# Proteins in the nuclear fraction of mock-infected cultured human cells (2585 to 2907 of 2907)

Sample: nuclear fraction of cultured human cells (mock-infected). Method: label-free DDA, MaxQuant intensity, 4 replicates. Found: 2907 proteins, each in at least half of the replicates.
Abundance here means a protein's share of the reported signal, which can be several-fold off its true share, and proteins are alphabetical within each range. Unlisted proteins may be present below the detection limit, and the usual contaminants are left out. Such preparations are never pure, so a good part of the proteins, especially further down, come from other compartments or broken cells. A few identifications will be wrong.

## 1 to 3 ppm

| Gene | Accession |
| --- | --- |
| ABHD12 | Q8N2K0 |
| ABRAXAS2 | Q15018 |
| ACADSB | P45954 |
| ACOT1/ACOT2 | Q86TX2 |
| ACTR1B | P42025 |
| ADK | P55263 |
| ADPRS | Q9NX46 |
| AGFG1 | P52594 |
| AGPS | O00116 |
| AK1 | P00568 |
| ALDH16A1 | Q8IZ83 |
| ALDH5A1 | P51649 |
| ANKRD28 | O15084 |
| APLP2 | Q06481 |
| ARFIP1 | P53367 |
| ARHGEF7 | Q14155 |
| ARIH1 | Q9Y4X5 |
| ARL2 | P36404 |
| ARL3 | P36405 |
| ARMC1 | Q9NVT9 |
| ASB6 | Q9NWX5 |
| ATF7IP | Q6VMQ6 |
| ATG4B | Q9Y4P1 |
| ATL2 | Q8NHH9 |
| ATP6V1C1 | P21283 |
| ATP6V1F | Q16864 |
| B2M | P61769 |
| BCS1L | Q9Y276 |
| CA8 | P35219 |
| CAPN1 | P07384 |
| CARS1 | P49589 |
| CARS2 | Q9HA77 |
| CASP3 | P42574 |
| CCDC97 | Q96F63 |
| CCZ1/CCZ1B | P86791 |
| CDC20 | Q12834 |
| CDK5 | Q00535 |
| CETN3 | O15182 |
| CHMP1A | Q9HD42 |
| CLPP | Q16740 |
| CLPTM1 | O96005 |
| CNN2 | Q99439 |
| COA7 | Q96BR5 |
| COASY | Q13057 |
| COG6 | Q9Y2V7 |
| CPT2 | P23786 |
| CRABP2 | P29373 |
| CUTA | O60888 |
| CYP51A1 | Q16850 |
| DCTPP1 | Q9H773 |
| DHCR24 | Q15392 |
| DHCR7 | Q9UBM7 |
| DHRS7B | Q6IAN0 |
| DIP2B | Q9P265 |
| DNAJC1 | Q96KC8 |
| DNAJC9 | Q8WXX5 |
| DUSP3 | P51452 |
| EARS2 | Q5JPH6 |
| EEF1A2 | Q05639 |
| EFHD2 | Q96C19 |
| EGLN1 | Q9GZT9 |
| EHD4 | Q9H223 |
| EPN1 | Q9Y6I3 |
| EPS15 | P42566 |
| EPS15L1 | Q9UBC2 |
| FAM120B | Q96EK7 |
| FAM32A | Q9Y421 |
| FASTKD2 | Q9NYY8 |
| FBXO17 | Q96EF6 |
| FECH | P22830 |
| FERMT2 | Q96AC1 |
| FOXK1 | P85037 |
| GABPB1 | Q06547 |
| GCLM | P48507 |
| GID8 | Q9NWU2 |
| GINS2 | Q9Y248 |
| GIT1 | Q9Y2X7 |
| GNPNAT1 | Q96EK6 |
| GOLM1 | Q8NBJ4 |
| GORASP2 | Q9H8Y8 |
| GSK3B | P49841 |
| GUK1 | Q16774 |
| HAGH | Q16775 |
| HAUS5 | O94927 |
| HLA-B | P01889 |
| HLTF | Q14527 |
| HPF1 | Q9NWY4 |
| HTT | P42858 |
| ICMT | O60725 |
| IFT27 | Q9BW83 |
| ITCH | Q96J02 |
| ITPRID2 | P28290 |
| KATNA1 | O75449 |
| KIAA2013 | Q8IYS2 |
| LANCL1 | O43813 |
| LRBA | P50851 |
| M6PR | P20645 |
| MAD2L1 | Q13257 |
| MAP1S | Q66K74 |
| MAPK14 | Q16539 |
| MCRIP1 | C9JLW8 |
| MEA1 | Q16626 |
| MED12/MED12L | Q93074 |
| MICOS13 | Q5XKP0 |
| MIX23 | Q4VC31 |
| MLF2 | Q15773 |
| MMS19 | Q96T76 |
| MMUT | P22033 |
| MORF4L2 | Q15014 |
| MPC2 | O95563 |
| MRPL14 | Q6P1L8 |
| MRPL23 | Q16540 |
| MRPL27 | Q9P0M9 |
| MRPL44 | Q9H9J2 |
| MRPL47 | Q9HD33 |
| MRPL52 | Q86TS9 |
| MRPL9 | Q9BYD2 |
| MRPS11 | P82912 |
| MRPS15 | P82914 |
| MRPS21 | P82921 |
| MRPS33 | Q9Y291 |
| MRPS5 | P82675 |
| MTHFD2 | P13995 |
| MTOR | P42345 |
| NAA16 | Q6N069 |
| NAA25 | Q14CX7 |
| NCSTN | Q92542 |
| NDUFB1 | O75438 |
| NDUFC2/NDUFC2-KCTD14 | O95298 |
| NECAP2 | Q9NVZ3 |
| NEDD1 | Q8NHV4 |
| NFS1 | Q9Y697 |
| NIBAN1 | Q9BZQ8 |
| NLN | Q9BYT8 |
| NPTN | Q9Y639 |
| NRP1 | O14786 |
| NT5C3A | Q9H0P0 |
| NT5DC1 | Q5TFE4 |
| OCRL | Q01968 |
| OGFR | Q9NZT2 |
| OPA1 | O60313 |
| OSTF1 | Q92882 |
| OXSR1 | O95747 |
| PAPSS2 | O95340 |
| PARVA | Q9NVD7 |
| PAXIP1 | Q6ZW49 |
| PEX14 | O75381 |
| PIGS | Q96S52 |
| PLCG1 | P19174 |
| PLGRKT | Q9HBL7 |
| PLPBP | O94903 |
| PNMA2 | Q9UL42 |
| POLA2 | Q14181 |
| POLD1 | P28340 |
| POLE4 | Q9NR33 |
| PPIC | P45877 |
| PPID | Q08752 |
| PPM1F | P49593 |
| PPP1R14B | Q96C90 |
| PPP2R1B | P30154 |
| PPP3CA/PPP3CB | Q08209 |
| PPP4R2 | Q9NY27 |
| PPP4R3A | Q6IN85 |
| PRKAB1 | Q9Y478 |
| PRKAG1 | P54619 |
| PSMG3 | Q9BT73 |
| RAB13 | P51153 |
| RAB34 | Q9BZG1 |
| RAC3 | P60763 |
| RANBP9 | Q96S59 |
| REEP5 | Q00765 |
| RHEB | Q15382 |
| RNASEH2A | O75792 |
| RNF138 | Q8WVD3 |
| RNF214 | Q8ND24 |
| RNGTT | O60942 |
| ROCK2 | O75116 |
| RPS6KA1 | Q15418 |
| RRAGA/RRAGB | Q7L523 |
| RRAGC/RRAGD | Q9HB90 |
| SAMD4B | Q5PRF9 |
| SARM1 | Q6SZW1 |
| SDF2L1 | Q9HCN8 |
| SETD1A | O15047 |
| SFXN2 | Q96NB2 |
| SHMT1 | P34896 |
| SHPRH | Q149N8 |
| SHTN1 | A0MZ66 |
| SLC29A1 | Q99808 |
| SLC39A14 | Q15043 |
| SLC4A1AP | Q9BWU0 |
| SNX27 | Q96L92 |
| SOAT1 | P35610 |
| SORT1 | Q99523 |
| SPAG5 | Q96R06 |
| SPC24 | Q8NBT2 |
| STAM | Q92783 |
| STXBP3 | O00186 |
| SURF2 | Q15527 |
| TACC3 | Q9Y6A5 |
| TBC1D9B | Q66K14 |
| TDP1 | Q9NUW8 |
| TEFM | Q96QE5 |
| THOP1 | P52888 |
| THUMPD1 | Q9NXG2 |
| TIMMDC1 | Q9NPL8 |
| TIPIN | Q9BVW5 |
| TIPRL | O75663 |
| TMED1 | Q13445 |
| TMED5 | Q9Y3A6 |
| TMEM165 | Q9HC07 |
| TNIK | Q9UKE5 |
| TNPO3 | Q9Y5L0 |
| TOR1A | O14656 |
| TPP1 | O14773 |
| TRMT10C | Q7L0Y3 |
| TST | Q16762 |
| TTC9C | Q8N5M4 |
| TUBGCP3 | Q96CW5 |
| UBL4A | P11441 |
| UBLCP1 | Q8WVY7 |
| UBN2 | Q6ZU65 |
| UBR7 | Q8N806 |
| UGGT1 | Q9NYU2 |
| USP11 | P51784 |
| VPS45 | Q9NRW7 |
| VTA1 | Q9NP79 |
| WASL | O00401 |
| WDR26 | Q9H7D7 |
| WDR48 | Q8TAF3 |
| WRAP53 | Q9BUR4 |
| XRCC4 | Q13426 |
| YRDC | Q86U90 |
| ZGPAT | Q8N5A5 |

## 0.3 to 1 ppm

| Gene | Accession |
| --- | --- |
| ABCC4 | O15439 |
| ANKLE2 | Q86XL3 |
| ANKRD17 | O75179 |
| APP | P05067 |
| AUP1 | Q9Y679 |
| BAIAP2L1 | Q9UHR4 |
| BCKDHA | P12694 |
| CCDC50 | Q8IVM0 |
| CD47 | Q08722 |
| CDC123 | O75794 |
| COL14A1 | Q05707 |
| COL6A1 | P12109 |
| CUL5 | Q93034 |
| DBR1 | Q9UK59 |
| DNAJC19 | Q96DA6 |
| DUS3L | Q96G46 |
| EIF2B4 | Q9UI10 |
| EIF4E2 | O60573 |
| EIF4ENIF1 | Q9NRA8 |
| EMC8 | O43402 |
| EXOC1 | Q9NV70 |
| F11R | Q9Y624 |
| FAM114A2 | Q9NRY5 |
| GBA1 | P04062 |
| GINS3 | Q9BRX5 |
| GLMN | Q92990 |
| GOLIM4 | O00461 |
| GRHPR | Q9UBQ7 |
| HDHD5 | Q9BXW7 |
| ILKAP | Q9H0C8 |
| IPO11 | Q9UI26 |
| LANCL2 | Q9NS86 |
| LRRC57 | Q8N9N7 |
| LSM1 | O15116 |
| MAP3K14 | Q99558 |
| METTL13 | Q8N6R0 |
| MGMT | P16455 |
| MMAB | Q96EY8 |
| MRPL28 | Q13084 |
| MRPL34 | Q9BQ48 |
| MRPS14 | O60783 |
| MZT2B/MZT2A | Q6NZ67 |
| NADK2 | Q4G0N4 |
| PEF1 | Q9UBV8 |
| PGP | A6NDG6 |
| PHAX | Q9H814 |
| PI4K2A | Q9BTU6 |
| PPP2R5A | Q15172 |
| PTPRK | Q15262 |
| RAB12 | Q6IQ22 |
| RAB3GAP1 | Q15042 |
| RELA | Q04206 |
| RGS10 | O43665 |
| RTF1 | Q92541 |
| SEC24B | O95487 |
| SETDB1 | Q15047 |
| SLC7A1 | P30825 |
| SLFN11 | Q7Z7L1 |
| SUMF2 | Q8NBJ7 |
| THUMPD3 | Q9BV44 |
| TIMM29 | Q9BSF4 |
| TOLLIP | Q9H0E2 |
| TTC7B | Q86TV6 |
| TUBB3 | Q13509 |
| UBAP2 | Q5T6F2 |
| UNC119B | A6NIH7 |
| URM1 | Q9BTM9 |
| WASF2 | Q9Y6W5 |
| WRAP73 | Q9P2S5 |

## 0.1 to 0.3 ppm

| Gene name | Accession |
| --- | --- |
| ADGRE5 | P48960 |
| ARL8B | Q9NVJ2 |
| CIAO1 | O76071 |
| EFL1 | Q7Z2Z2 |
| FN3KRP | Q9HA64 |
| FSD1 | Q9BTV5 |
| GOLGA2 | Q08379 |
| LACTB2 | Q53H82 |
| METTL15 | A6NJ78 |
| MPDU1 | O75352 |
| NIBAN2 | Q96TA1 |
| PIK3C3 | Q8NEB9 |
| PITHD1 | Q9GZP4 |
| PSME3IP1 | Q9GZU8 |
| SAAL1 | Q96ER3 |
| TTN | Q8WZ42 |
| UAP1L1 | Q3KQV9 |
| VAC14 | Q08AM6 |

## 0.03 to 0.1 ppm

| Gene | Protein id |
| --- | --- |
| CHMP7 | Q8WUX9 |
| RALGAPA1 | Q6GYQ0 |